Title: PC 16:0_26:0

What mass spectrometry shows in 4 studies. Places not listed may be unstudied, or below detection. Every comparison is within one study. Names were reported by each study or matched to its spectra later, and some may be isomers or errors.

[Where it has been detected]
• Abram cells (Canis lupus familiaris) | 1 study
• Angus cells (Canis lupus familiaris) | 1 study
• Bliley cells (Canis lupus familiaris) | 1 study
• C2 cells (Canis lupus familiaris) | 1 study
• CMT12 cells (Canis lupus familiaris) | 1 study
• DH82 cells (Canis lupus familiaris) | 1 study
• Gracie cells (Canis lupus familiaris) | 1 study
• Jones cells (Canis lupus familiaris) | 1 study
• OS24 cells (Canis lupus familiaris) | 1 study
• Tyler1 cells (Canis lupus familiaris) | 1 study
• A549 cells (Homo sapiens) | 1 study
• A549 cells (Homo sapiens with Rickettsia parkeri) | 1 study
• feces (Homo sapiens) | 1 study
• kidney (Mus musculus) | 1 study

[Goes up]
• human feces; colorectal adenoma vs healthy controls: 2.8× (n=30)